Sus scrofa Sorting nexin-30 (SNX30)

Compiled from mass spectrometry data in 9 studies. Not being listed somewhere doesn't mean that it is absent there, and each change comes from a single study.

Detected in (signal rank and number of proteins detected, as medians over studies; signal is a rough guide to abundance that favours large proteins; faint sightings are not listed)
endometrium: rank 2200 of 5100 (1 study)
cerebral cortex: rank 2300 of 4600 (1 study)
kidney: rank 2100 of 3300 (1 study)
pituitary gland: rank 3000 of 6400 (1 study)
pancreas: rank 3000 of 6500 (2 studies, 1800 to 4300)
pancreatic ductal organoids: rank 3800 of 8300 (1 study)
caudate nucleus: rank 3400 of 5100 (1 study)
lung: rank 4000 of 6100 (1 study)
anterior pituitary cells: rank 4200 of 6400 (1 study)